## FTN_1448 Uncharacterized protein, Francisella tularensis

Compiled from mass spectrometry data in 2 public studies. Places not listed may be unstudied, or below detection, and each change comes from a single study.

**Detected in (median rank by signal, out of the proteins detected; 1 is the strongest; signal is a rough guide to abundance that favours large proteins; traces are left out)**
cultured cells: rank 110 of 1300 (1 study)

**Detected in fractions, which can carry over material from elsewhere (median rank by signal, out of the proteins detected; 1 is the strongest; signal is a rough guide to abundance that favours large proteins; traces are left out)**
cultured cells, membranes: rank 170 of 1100 (1 study)

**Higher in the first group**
lpxD1 null mutant vs wild type, both at 18 °C, in membrane-enriched fraction of Francisella tularensis subsp. novicida U112 cultures: 1.6× (n=3)
lpxD1 null mutant vs wild type, both at 21 °C, in membrane-enriched fraction of Francisella tularensis subsp. novicida U112 cultures: 2.2× (n=3)
lpxD1 null mutant vs wild type, both at 25 °C, in membrane-enriched fraction of Francisella tularensis subsp. novicida U112 cultures: 1.7× (n=3)